USP9X, ubiquitinyl hydrolase 1, Felis catus

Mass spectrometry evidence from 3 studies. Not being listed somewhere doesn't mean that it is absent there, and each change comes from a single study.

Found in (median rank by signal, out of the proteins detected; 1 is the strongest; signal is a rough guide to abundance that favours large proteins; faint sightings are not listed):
  renal cortex — #760 of 2600 (1 study)
  renal medulla — #780 of 2400 (1 study)
  oocytes — #1100 of 3200 (1 study)
  skeletal muscle — #1300 of 2100 (1 study)